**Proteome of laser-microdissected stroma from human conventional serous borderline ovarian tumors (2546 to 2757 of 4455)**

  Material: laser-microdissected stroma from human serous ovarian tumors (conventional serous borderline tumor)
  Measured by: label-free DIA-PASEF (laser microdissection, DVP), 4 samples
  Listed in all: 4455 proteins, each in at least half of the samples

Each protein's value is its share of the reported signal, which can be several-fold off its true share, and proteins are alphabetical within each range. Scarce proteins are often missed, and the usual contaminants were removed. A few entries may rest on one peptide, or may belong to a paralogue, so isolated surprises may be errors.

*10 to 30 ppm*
  ABHD10 Palmitoyl-protein thioesterase ABHD10, mitochondrial
  ABHD11 sn-1-specific diacylglycerol lipase ABHD11
  ABI1 Abl interactor 1
  ACAP2 Arf-GAP with coiled-coil, ANK repeat and PH domain-containing protein 2
  ACTR1B Beta-centractin
  AFAP1L2 Actin filament-associated protein 1-like 2
  AGL Glycogen debranching enzyme
  ANTXR2 Anthrax toxin receptor 2
  APOL2 Apolipoprotein L2
  APPL2 DCC-interacting protein 13-beta
  ARFGAP1 ADP-ribosylation factor GTPase-activating protein 1
  ARHGEF7 Rho guanine nucleotide exchange factor 7
  ARL2 ADP-ribosylation factor-like protein 2
  ARMC10 Armadillo repeat-containing protein 10
  ARMCX2 Armadillo repeat-containing X-linked protein 2
  BABAM1 BRISC and BRCA1-A complex member 1
  BBS2 BBSome complex member BBS2
  BLMH Bleomycin hydrolase
  BLOC1S2 Biogenesis of lysosome-related organelles complex 1 subunit 2
  BZW2 eIF5-mimic protein 1
  C1QTNF5 Complement C1q tumor necrosis factor-related protein 5
  CACHD1 VWFA and cache domain-containing protein 1
  CAP2 Adenylyl cyclase-associated protein 2
  CARM1 Histone-arginine methyltransferase CARM1
  CCDC50 Coiled-coil domain-containing protein 50
  CCDC86 Coiled-coil domain-containing protein 86
  CCDC9 Coiled-coil domain-containing protein 9
  CCDC90B Coiled-coil domain-containing protein 90B, mitochondrial
  CCNY Cyclin-Y
  CDH2 Cadherin-2
  CDK11B Cyclin-dependent kinase 11B
  CFAP53 Cilia- and flagella-associated protein 53
  CFD Complement factor D
  CGGBP1 CGG triplet repeat-binding protein 1
  CHMP3 Charged multivesicular body protein 3
  CILP Cartilage intermediate layer protein 1
  COG7 Conserved oligomeric Golgi complex subunit 7
  COL21A1 Collagen alpha-1(XXI) chain
  COL6A6 Collagen alpha-6(VI) chain
  COPZ1 Coatomer subunit zeta-1
  CPA3 Mast cell carboxypeptidase A
  CPOX Oxygen-dependent coproporphyrinogen-III oxidase, mitochondrial
  CPT1A Carnitine O-palmitoyltransferase 1, liver isoform
  CRAT Carnitine O-acetyltransferase
  CREM cAMP-responsive element modulator
  CSNK2A2 Casein kinase II subunit alpha'
  CSRP2 Cysteine and glycine-rich protein 2
  DAZAP1 DAZ-associated protein 1
  DHCR7 7-dehydrocholesterol reductase
  DNAJC11 DnaJ homolog subfamily C member 11
  DPYD Dihydropyrimidine dehydrogenase [NADP(+)]
  DRAP1 Dr1-associated corepressor
  DYNC1LI1 Cytoplasmic dynein 1 light intermediate chain 1
  EBNA1BP2 Probable rRNA-processing protein EBP2
  ECPAS Proteasome adapter and scaffold protein ECM29
  EIF5B Eukaryotic translation initiation factor 5B
  EML3 Echinoderm microtubule-associated protein-like 3
  EPHB3 Ephrin type-B receptor 3
  EPPK1 Epiplakin
  ESYT2 Extended synaptotagmin-2
  ETFDH Electron transfer flavoprotein-ubiquinone oxidoreductase, mitochondrial
  EXOC8 Exocyst complex component 8
  FAM114A1 Protein NOXP20
  FBXO22 F-box only protein 22
  FCSK L-fucose kinase
  FNDC1 Fibronectin type III domain-containing protein 1
  FNDC3A Fibronectin type-III domain-containing protein 3A
  FYCO1 FYVE and coiled-coil domain-containing protein 1
  GALC Galactocerebrosidase
  GAPVD1 GTPase-activating protein and VPS9 domain-containing protein 1
  GDF15 Growth/differentiation factor 15
  GNL3 Guanine nucleotide-binding protein-like 3
  GPD2 Glycerol-3-phosphate dehydrogenase, mitochondrial
  GTF2F2 General transcription factor IIF subunit 2
  H2AC20 Histone H2A type 2-C
  HAPLN1 Hyaluronan and proteoglycan link protein 1
  HDAC6 Protein deacetylase HDAC6
  HIBADH 3-hydroxyisobutyrate dehydrogenase, mitochondrial
  HK3 Hexokinase-3
  HMGCL Hydroxymethylglutaryl-CoA lyase, mitochondrial
  INO80 Chromatin-remodeling ATPase INO80
  IRAK4 Interleukin-1 receptor-associated kinase 4
  IRF2BP2 Interferon regulatory factor 2-binding protein 2
  ITGA3 Integrin alpha-3
  ITGA5 Integrin alpha-5
  ITIH3 Inter-alpha-trypsin inhibitor heavy chain H3
  JAM3 Junctional adhesion molecule C
  KDM5A Isoform of P29375, Lysine-specific demethylase 5A
  KDSR 3-ketodihydrosphingosine reductase
  L3HYPDH Trans-3-hydroxy-L-proline dehydratase
  LAMA2 Laminin subunit alpha-2
  LAMA3 Laminin subunit alpha-3
  LIMS1 LIM and senescent cell antigen-like-containing domain protein 1
  LIX1L LIX1-like protein
  LOXL1 Lysyl oxidase homolog 1
  LSS Lanosterol synthase
  MAGED1 Melanoma-associated antigen D1
  MAN1A1 Mannosyl-oligosaccharide 1,2-alpha-mannosidase IA
  MAP1A Microtubule-associated protein 1A
  MAP2 Microtubule-associated protein 2
  MAPRE3 Microtubule-associated protein RP/EB family member 3
  MCCC2 Methylcrotonoyl-CoA carboxylase beta chain, mitochondrial
  MDP1 Magnesium-dependent phosphatase 1
  MECR Enoyl-[acyl-carrier-protein] reductase, mitochondrial
  METTL26 Methyltransferase-like 26
  MFAP1 Microfibrillar-associated protein 1
  MFN2 Mitofusin-2
  MGARP Protein MGARP
  MGST3 Glutathione S-transferase 3, mitochondrial
  MIA3 Transport and Golgi organization protein 1 homolog
  MINPP1 Multiple inositol polyphosphate phosphatase 1
  MPZL1 Myelin protein zero-like protein 1
  MRPS2 Small ribosomal subunit protein uS2m
  MRPS26 Small ribosomal subunit protein mS26
  MRTO4 mRNA turnover protein 4 homolog
  MSLN Mesothelin
  MTAP S-methyl-5'-thioadenosine phosphorylase
  MTREX Exosome RNA helicase MTR4
  MYO18A Unconventional myosin-XVIIIa
  NCBP1 Nuclear cap-binding protein subunit 1
  NCF4 Neutrophil cytosol factor 4
  NFS1 Cysteine desulfurase
  NLRX1 NLR family member X1
  NRM Nurim
  NUP153 Nuclear pore complex protein Nup153
  NUP54 Nucleoporin p54
  OAS3 2'-5'-oligoadenylate synthase 3
  OS9 Protein OS-9
  OSGEP tRNA N6-adenosine threonylcarbamoyltransferase
  PMPCB Mitochondrial-processing peptidase subunit beta
  PNP Purine nucleoside phosphorylase
  PNPO Pyridoxine-5'-phosphate oxidase
  PODN Podocan
  POGLUT1 Protein O-glucosyltransferase 1
  POLDIP3 Polymerase delta-interacting protein 3
  PON2 Serum paraoxonase/arylesterase 2
  PPCS Phosphopantothenate--cysteine ligase
  PPIC Peptidyl-prolyl cis-trans isomerase C
  PPM1A Protein phosphatase 1A
  PPM1G Protein phosphatase 1G
  PPP6R1 Serine/threonine-protein phosphatase 6 regulatory subunit 1
  PRRC2C Protein PRRC2C
  PSAT1 Phosphoserine aminotransferase
  PSME3 Proteasome activator complex subunit 3
  PTGES2 Prostaglandin E synthase 2
  PTGR1 Prostaglandin reductase 1
  RAB23 Ras-related protein Rab-23
  RAB3GAP2 Rab3 GTPase-activating protein non-catalytic subunit
  RAD23A UV excision repair protein RAD23 homolog A
  RANBP3 Ran-binding protein 3
  RIC1 Guanine nucleotide exchange factor subunit RIC1
  RNASET2 Ribonuclease T2
  RNF213 E3 ubiquitin-protein ligase RNF213
  RPA3 Replication protein A 14 kDa subunit
  RPRD1A Regulation of nuclear pre-mRNA domain-containing protein 1A
  RPS15 Small ribosomal subunit protein uS19
  S100A2 Protein S100-A2
  S100P Protein S100-P
  SAFB2 Scaffold attachment factor B2
  SCFD2 Sec1 family domain-containing protein 2
  SCLY Selenocysteine lyase
  SCPEP1 Retinoid-inducible serine carboxypeptidase
  SDF2 Stromal cell-derived factor 2
  SEPTIN10 Septin-10
  SKIC3 Superkiller complex protein 3
  SLC25A4 ADP/ATP translocase 1
  SLK STE20-like serine/threonine-protein kinase
  SMARCE1 SWI/SNF-related matrix-associated actin-dependent regulator of chromatin subfamily E member 1
  SMPD4 Sphingomyelin phosphodiesterase 4
  SNAP23 Synaptosomal-associated protein 23
  SNAP29 Synaptosomal-associated protein 29
  SNRNP40 U5 small nuclear ribonucleoprotein 40 kDa protein
  SNTB1 Beta-1-syntrophin
  SNX9 Sorting nexin-9
  SPART Spartin
  SPECC1 Cytospin-B
  SPR Sepiapterin reductase
  SRC Proto-oncogene tyrosine-protein kinase Src
  SRP9 Signal recognition particle 9 kDa protein
  SSPN Sarcospan
  STAT6 Signal transducer and activator of transcription 6
  STRIP1 Striatin-interacting protein 1
  SUN1 SUN domain-containing protein 1
  SUOX Sulfite oxidase, mitochondrial
  SURF4 Surfeit locus protein 4
  SUSD5 Sushi domain-containing protein 5
  TBCD Tubulin-specific chaperone D
  TCP11X1/TCP11X2 T-complex protein 11-like X-linked protein 1
  TNFAIP2 Tumor necrosis factor alpha-induced protein 2
  TRADD Tumor necrosis factor receptor type 1-associated DEATH domain protein
  TRIM47 E3 ubiquitin-protein ligase TRIM47
  TRIP10 Cdc42-interacting protein 4
  TRIQK Triple QxxK/R motif-containing protein
  TSPYL5 Testis-specific Y-encoded-like protein 5
  TTLL12 Tubulin--tyrosine ligase-like protein 12
  TUSC3 Dolichyl-diphosphooligosaccharide--protein glycosyltransferase subunit TUSC3
  UBA3 NEDD8-activating enzyme E1 catalytic subunit
  UBE2O (E3-independent) E2 ubiquitin-conjugating enzyme
  UBXN1 UBX domain-containing protein 1
  USE1 Vesicle transport protein USE1
  VAC14 Protein VAC14 homolog
  VASN Vasorin
  VCAM1 Vascular cell adhesion protein 1
  VPS11 Vacuolar protein sorting-associated protein 11 homolog
  WDFY1 WD repeat and FYVE domain-containing protein 1
  WDR37 WD repeat-containing protein 37
  WNK1 Serine/threonine-protein kinase WNK1
  XPOT Exportin-T
  YAP1 Transcriptional coactivator YAP1
  YIPF4 Protein YIPF4
  ZC3HC1 Zinc finger C3HC-type protein 1
  ZNF638 Zinc finger protein 638